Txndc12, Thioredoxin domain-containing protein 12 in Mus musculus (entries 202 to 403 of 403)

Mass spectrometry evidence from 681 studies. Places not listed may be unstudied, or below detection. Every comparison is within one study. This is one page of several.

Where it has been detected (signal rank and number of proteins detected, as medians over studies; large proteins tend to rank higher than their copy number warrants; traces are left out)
leukemia stem cells	rank 2000 of 6100 (2 studies, 1200 to 2900)
dorsal root ganglion	rank 2300 of 7900 (3 studies, 2300 to 2400)
hypothalamus	rank 2100 of 6200 (6 studies, 1100 to 3200)
colon enterocytes	rank 1000 of 1500 (1 study)
distal colon	rank 2100 of 6000 (1 study)
cecum	rank 1700 of 4200 (1 study)
left ventricle	rank 1900 of 4800 (5 studies, 1000 to 2200)
cardiomyocytes	rank 2000 of 5800 (2 studies, 1500 to 2500)
kidney	rank 2000 of 5500 (20 studies, middle half 1700 to 2700)
visceral adipose tissue	rank 2200 of 6300 (2 studies, 1300 to 3000)
spleen T cells	rank 1600 of 3300 (1 study)
lung neutrophils	rank 1700 of 4000 (2 studies, 1100 to 2300)
AML12 cells	rank 1700 of 4100 (3 studies, 1700 to 1800)
glomerular endothelial cells	rank 1700 of 4000 (1 study)
immortalized macrophages	rank 1900 of 4900 (1 study)
activated T cells	rank 1300 of 2300 (1 study)
Ba/F3 cells	rank 1900 of 4900 (3 studies, 1700 to 2000)
lymph node fibroblastic reticular cells	rank 1500 of 2800 (1 study)
KPK cells	rank 1700 of 3700 (1 study)
ileum	rank 2200 of 6100 (1 study)
heart	rank 1800 of 4200 (26 studies, middle half 1300 to 2000)
spinal cord macrophages	rank 2600 of 8400 (1 study)
Hoxb8-derived neutrophils	rank 1800 of 3900 (1 study)
muscle	rank 1700 of 3500 (1 study)
MutuDC cells	rank 2300 of 6400 (1 study)
submandibular gland	rank 1800 of 3900 (1 study)
bone marrow-derived macrophages (Mus musculus with Mycobacterium avium)	rank 1300 of 2100 (1 study)
cytotoxic T cells	rank 2400 of 6600 (5 studies, 2200 to 3000)
marginal zone B cells	rank 2100 of 4900 (1 study)
splenic marginal zone B cells	rank 2100 of 4900 (1 study)
gastrocnemius muscle	rank 1800 of 3800 (4 studies, 1500 to 2200)
left atrium	rank 2200 of 5300 (2 studies, 1500 to 2800)
LLC cells	rank 2200 of 5500 (1 study)
cortical GFP-negative cells	rank 1900 of 3900 (2 studies, 1800 to 2000)
embryo head	rank 2600 of 7400 (1 study)
preMegE bone marrow progenitors	rank 2000 of 4200 (1 study)
lymph node T cells	rank 2500 of 7000 (1 study)
colon epithelium (Mus musculus with Citrobacter rodentium)	rank 2400 of 6300 (1 study)
mesangial cells	rank 1800 of 3500 (1 study)
abscess interface (Mus musculus with Staphylococcus aureus)	rank 1400 of 2200 (1 study)
hippocampus	rank 2200 of 5100 (24 studies, middle half 1800 to 2500)
tibialis anterior muscle	rank 1500 of 2500 (2 studies, 1400 to 1700)
circle of Willis	rank 1900 of 4000 (1 study)
right atrium	rank 2300 of 5500 (2 studies, 1800 to 2800)
B16 cells	rank 2300 of 5600 (1 study)
skeletal muscle	rank 1900 of 3700 (10 studies, middle half 1300 to 2000)
late 2-cell embryo	rank 2300 of 5200 (2 studies, 1900 to 2600)
forebrain	rank 2800 of 7600 (1 study)
brain	rank 2400 of 5800 (28 studies, middle half 1800 to 2800)
tail tendon	rank 1500 of 2300 (1 study)
prefrontal cortex	rank 2400 of 5600 (4 studies, 2300 to 3200)
preosteoclasts	rank 2400 of 5600 (1 study)
bone marrow monocytes	rank 2100 of 4100 (1 study)
subcutaneous adipose tissue	rank 2600 of 6200 (2 studies, 2000 to 3200)
tenocytes	rank 2600 of 6200 (1 study)
iKras PDAC cells	rank 2300 of 5100 (1 study)
spleen B cells	rank 2500 of 5900 (2 studies, 2400 to 2700)
colon (Mus musculus with Citrobacter rodentium)	rank 2300 of 4700 (1 study)
spinal cord	rank 1900 of 3300 (5 studies, 1000 to 2600)
cerebrospinal fluid	rank 1800 of 2800 (1 study)
peritoneal exudate cells	rank 2300 of 4700 (1 study)
soleus muscle	rank 2200 of 4200 (5 studies, 970 to 2500)
thalamus	rank 3100 of 8800 (1 study)
bone marrow pro/pre-B cells	rank 2200 of 4200 (1 study)
liver endothelial cells	rank 2200 of 4100 (1 study)
synovial fluid cells	rank 1900 of 3100 (1 study)
RAW264.7 cells (Mus musculus with Streptococcus suis)	rank 1800 of 2800 (1 study)
podocytes	rank 2600 of 5500 (2 studies, 1500 to 3600)
corpus callosum	rank 2700 of 5100 (2 studies, 2100 to 3200)
Th2 cells	rank 3200 of 7200 (2 studies, 2300 to 4000)
peritoneal mast cells	rank 2600 of 4700 (1 study)
midbrain	rank 2700 of 5100 (1 study)
activated B cells	rank 3300 of 7800 (2 studies, 2700 to 4000)
preCFU-E bone marrow progenitors	rank 2500 of 4400 (1 study)
striatum	rank 2900 of 5700 (7 studies, 1500 to 4400)
ML-1 cells	rank 3200 of 7000 (1 study)
induced regulatory T cells	rank 2400 of 3800 (1 study)
alveolar type 2 cells	rank 2400 of 3700 (1 study)
nucleus pulposus	rank 2600 of 4300 (1 study)
hippocampal CA pyramidal cell layer	rank 2400 of 3800 (1 study)
cortical neurons (Mus musculus with West Nile virus)	rank 2800 of 4800 (1 study)
cortical astrocytes	rank 3300 of 6500 (1 study)
N9 microglia	rank 3300 of 6300 (1 study)
Pfa1 cells	rank 2600 of 4100 (1 study)
thoracic aorta	rank 3700 of 7900 (1 study)
T-cell blasts	rank 2700 of 4100 (1 study)
NSC-34 cells	rank 3400 of 6300 (1 study)
MH22a cells	rank 3400 of 6300 (1 study)
B cells	rank 3700 of 6800 (2 studies, 2700 to 4600)
forebrain excitatory neurons	rank 3200 of 4700 (1 study)
primary neurons	rank 5100 of 9200 (1 study)

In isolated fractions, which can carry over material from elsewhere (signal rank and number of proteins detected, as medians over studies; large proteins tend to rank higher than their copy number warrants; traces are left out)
mesothelial cells, membranes	rank 73 of 6000 (1 study)
small intestinal epithelial cells, membranes	rank 100 of 6400 (1 study)
Engelbreth-Holm-Swarm sarcoma, extracellular matrix	rank 60 of 1600 (1 study)
dental epithelium, nucleus	rank 83 of 2000 (1 study)
Matrigel, extracellular matrix	rank 48 of 460 (1 study)
bone marrow, membranes	rank 360 of 8500 (1 study)
hepatic stellate cells, membranes	rank 250 of 3900 (1 study)
small intestinal epithelial cells, cytosol	rank 360 of 4900 (1 study)
RAW264.7 cells, extracellular vesicles	rank 160 of 930 (1 study)
hepatic stellate cells, cytosol	rank 360 of 3100 (1 study)
brown adipocytes, mitochondria	rank 380 of 3200 (1 study)
mesothelial cells, cytosol	rank 470 of 4200 (1 study)
gonadal white adipocytes, culture medium	rank 620 of 6900 (1 study)
fibroblasts, culture medium	rank 360 of 1900 (2 studies, 290 to 430)
lung, extracellular vesicles	rank 440 of 2600 (1 study)
primary hepatocytes, culture medium	rank 460 of 2900 (1 study)
adipocytes, extracellular vesicles	rank 380 of 1800 (1 study)
C2C12 cells, cytoplasm	rank 770 of 6900 (1 study)
brain microvessels, microvascular fragments	rank 940 of 9100 (1 study)
J774 macrophages, light membranes	rank 560 of 3100 (1 study)
9091 pancreatic cancer cells, culture medium	rank 690 of 2700 (1 study)
liver, mitochondria	rank 700 of 2500 (2 studies, 610 to 780)
8661 pancreatic cancer cells, culture medium	rank 730 of 2600 (1 study)
GT1-7 cells, mitochondria	rank 950 of 3400 (1 study)
frontal cortex, synaptosomes	rank 890 of 3000 (1 study)
pancreas, soluble fraction	rank 1200 of 4000 (1 study)
kidney, nuclear extract	rank 1600 of 7200 (1 study)
liver, cytoplasm	rank 1600 of 6600 (1 study)
liver, nuclear extract	rank 1700 of 6500 (1 study)
lung, nuclear extract	rank 1900 of 7400 (1 study)

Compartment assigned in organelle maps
endoplasmic reticulum	cortical neurons, primary neurons, kidney, liver, tibialis anterior muscle
endoplasmic reticulum and golgi apparatus	E14TG2a cells

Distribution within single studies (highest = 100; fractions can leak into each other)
lung 100, thymus 41, spleen 29, kidney 26
MII oocytes 100, late 1-cell embryo 71, blastocyst 48, late 2-cell embryo 21, down to 8-cell embryo 5
tendon 100, muscle-tendon junction 47, skeletal muscle 45
subcutaneous white adipose tissue 100, liver 98, gonadal adipose tissue 95, large intestine 94, down to spleen 30
fractions of 4T1 cells: motile vesicles 100, blebbisomes 22, 2800 g pellet 15, large extracellular vesicles 9, down to small extracellular vesicles 1

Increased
3T3-L1 adipocytes differentiated in culture; Lactobacillus reuteri lysate vs untreated, day 8 of differentiation: 1.7x (n=4)
adipocyte-derived extracellular vesicles from epididymal white adipose tissue of male C57BL/6J mice, isolated by ultracentrifugation; obese vs lean mice, ultracentrifugation-isolated AdEVs: 1.6x (n=4)
whole aorta of Srf-floxed mice treated with tamoxifen; smooth muscle Srf knockout vs Cre-negative control: 2.2x (n=6)
primary B cells from mouse lymph nodes; activated vs naive: 2.1x (n=3)
corpus callosum of mice; lysolecithin lesion at 7 dpi vs no injection: 1.6x (n=4)
mouse embryonic fibroblasts and early iPSC colonies during reprogramming with Yamanaka factors; CYLD-deficient vs wild-type, day 3 of reprogramming: 1.7x (n=3)
46C mouse embryonic stem cells; 2i + LIF medium vs serum + LIF medium: 1.6x (n=2)
epididymal visceral white adipose tissue of mice; 4 weeks high-fat diet then 4 weeks chow vs 8 weeks regular chow: 2.8x (n=5)
heart tissue of mice; heterozygous Chchd10 mutant knock-in vs wild type: 1.6x (n=4)
hearts of mice; AAV wild-type Rbm20 vs PBS, in wild-type mice: 1.6x (n=4)
heart of mice fed regular chow or nicotinamide riboside chow; Taz knockout vs wild type, both on regular chow: 1.8x (n=6)
inguinal white adipose tissue of adult male C57BL/6J mice; high-fat diet-induced obesity vs chow-fed control: 2.3x (n=5)
kidney of adult mice; unilateral ureteral obstruction vs sham operation: 2.2x (n=5)
kidney of male mice; ischemia-reperfusion injury vs sham, both on control diet: 1.5x (n=3)
kidney of male mice; ischemia-reperfusion injury vs sham, both on methionine-deprived diet: 1.6x (n=3)
mitochondria isolated from liver of adult C3H/HeJ mice; DEN-induced tumor vs saline-treated liver: 2.6x (n=8)
mitochondria isolated from liver of adult C3H/HeJ mice; DEN-induced tumor vs nontumor tissue of DEN-treated mice: 3.2x (n=9)
liver of C57BL/6N-background mice; Apc/Smad4 intestinal cancer cachexia vs wild-type littermates, females: 1.3x (n=2)
liver of C57BL/6N-background mice; Apc/Smad4 intestinal cancer cachexia vs wild-type littermates, males: 1.5x (n=2)
cytoplasmic fraction of livers from 3-month-old C57BL/6 mice; hepatocyte-specific Atg7 knockout vs control: 2.8x
cytoplasmic fraction of livers from 3-month-old C57BL/6 mice; hepatocyte Atg7 knockout with p62 S351A vs control: 2.2x
cytoplasmic fraction of livers from 3-month-old C57BL/6 mice; hepatocyte Atg7 knockout with p62 T352A vs control: 1.7x
cultured primary mouse mast cells; IL-4 vs untreated: 1.6x (n=4)
cultured primary mouse mast cells; IgE and IL-4 vs untreated: 1.9x (n=4)
cultured primary mouse mast cells; IL-4 and IL-33 vs untreated: 1.9x (n=4)
cultured primary mouse mast cells; IgE, IL-4 and IL-33 vs untreated: 1.7x (n=4)
oocytes isolated from mouse ovaries; postnatal day 5 vs day 2: 1.5x (n=6)
oocytes isolated from mouse ovaries; postnatal day 15 vs day 10: 1.9x (n=6)
islets of Langerhans from young adult mice; beta-cell Atg7 knockout vs littermate control: 1.5x (n=3)
right ventricle of mice; Pkp2 conditional knockout vs control: 1.4x (n=5)
sorted male germ cells from mouse testis; zygotene vs leptotene spermatocytes: 1.7x (n=3)
sorted male germ cells from mouse testis; early pachytene vs zygotene spermatocytes: 1.5x (n=3)
superior mesenteric artery of 14-week-old mice; smooth muscle-specific LRP1 knockout vs wild type: quantified only in LRP1 knockout (n=4)
24 h urine collections from adult LRP2(fl/fl);apoE-Cre mice; proximal tubule megalin deletion vs Cre-negative control, before cardiac arrest and CPR: 7.4x (n=2)

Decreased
mouse oocytes and preimplantation embryos; 8-cell embryo vs 4-cell embryo: 2.8x (n=3)
secreted proteins in concentrated culture supernatant of mouse 9091 pancreatic cancer cells; trametinib plus nintedanib (3 days) vs untreated: 1.7x (n=3)
splenic follicular B cells from mice, sorted and activated in culture with anti-IgM and IL-4 for 24 h; Myc knockout vs control: 3.3x (n=3)
single pre-implantation mouse embryos; FOXO inhibitor vs none, both under mTOR inhibitor for 5 days: 1.6x (n=4)
single pre-implantation mouse embryos; FOXO inhibitor vs none, both with L-carnitine under mTOR inhibitor for 5 days: 1.8x (n=5)
membrane fraction of bone marrow cells from INR leukemic mice co-cultured with bone marrow endothelial cells; Compound 27 Elovl1 inhibitor (7 days) vs vehicle: 4.1x (n=3)
brain of C57BL/6J mice; 4 weeks vs 1 week of age: 1.5x (n=9)
primary CD4+ T cells from mice transduced with a Foxk1 vector vs primary CD4+ T cells from mice transduced with an empty vector; FOXK1 overexpression vs empty vector, both activated with CD3/CD28 for 48 h: 1.6x (n=4)
CD8 T cells from spleen of mice; Ant2 knockout vs wild type: quantified only in Wild type (n=5)
isolated colonic epithelial cells of mice; Citrobacter rodentium infection (14 days) vs uninfected, in epithelial Dhps-deleted mice: 2.3x (n=3)
mouse embryonic fibroblasts and early iPSC colonies during reprogramming with Yamanaka factors; day 3 vs day 0 of reprogramming, wild-type: 1.8x (n=3)
epiblast-like cells differentiated for 48 h from mouse J1 embryonic stem cells vs naive mouse J1 embryonic stem cells cultured in 2i/LIF; epiblast-like cells (48 h differentiation) vs naive embryonic stem cells, both wild type: 1.6x (n=3)
mouse embryonic stem cell-derived gastruloids; 72 h vs 0 h: 1.7x (n=3)
kidney of C57BL/6J mice; 4 weeks vs 1 week of age: 1.6x (n=10)
late 2-cell embryos of B6D2F1 mice vs late 1-cell embryos of B6D2F1 mice; late 2-cell embryos vs late 1-cell embryos: 3.6x (n=2)
mouse oocytes and preimplantation embryos; late 2-cell embryo vs late 1-cell embryo: 3.3x (n=3)
liver of C57BL/6J mice; 4 weeks vs 1 week of age: 2x (n=10)
cytoplasmic fraction of livers from 3-month-old C57BL/6 mice; p62 T352A knock-in vs p62 wild type, both with hepatocyte Atg7 knockout: 1.6x
serum-free conditioned medium of mouse RAW264.7 macrophage cells; DMXAA (4 h) vs DMSO: 1.5x (n=3)
sciatic nerve of C57BL/6J mice; 14-week-old vs 4-week-old females: 1.7x (n=3)
in vitro cultured undifferentiated spermatogonia from mouse testis; retinoic acid (36 h) vs untreated: 1.4x (n=3)

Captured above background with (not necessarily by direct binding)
streptavidin pull-downs from mouse embryonic stem cells stably expressing BirA* fusion proteins; BirA*-LSD1 pull-down vs BirA*-NLS, before retinoic acid: 2.2x (n=4)
streptavidin pull-downs from mouse MuTuDC dendritic cells expressing TurboID-IRAP; biotin added vs no biotin, after yeast cell uptake: quantified only in with biotin (n=4)

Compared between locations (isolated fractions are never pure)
extracellular vesicles from mouse 4T1 breast cancer cells; MoVes vs small EVs: 74x higher (n=3)
extracellular vesicles from mouse 4T1 breast cancer cells; MoVes vs large EVs: 9.9x higher (n=3)
Mus musculus; isolated brain endothelial cells vs full brain tissue: 3.2x higher (n=4)
Mus musculus; cTECs vs mTECs: 1.4x lower (n=3)
Mus musculus; distal vs proximal colon epithelium: 1.6x lower (n=4)
FACS-sorted cells from mouse embryonic stem cell-derived gastruloids; RFP-positive vs reporter-negative cells: 1.8x higher (n=3)
Mus musculus mitochondria; kidney vs liver: 8.1x lower (n=5)
Mus musculus nuclear extract; kidney vs liver, ZT7: 1.7x higher (n=3)
heart tissue of mice; left atrium vs left ventricle: 2x higher (n=3)
Mus musculus; liver vs brain: 1.5x higher (n=2)
Mus musculus; lung vs kidney: 3.1x higher (n=3)
Mus musculus nuclear extract; lung vs liver, ZT7: 2.2x higher (n=3)
mouse neural stem cells; nucleus vs whole cell input: 1.8x lower (n=4)
Mus musculus; pDC vs cDC2: 6.6x higher (n=4)
Mus musculus; preCFU-E vs preMegE, both wild type: 1.6x lower (n=3)
soleus muscle of mice, dissected into parts; tendon vs central muscle: 2.2x higher (n=4)
soleus muscle of mice, dissected into parts; tendon vs muscle-tendon junction: 2x higher (n=4)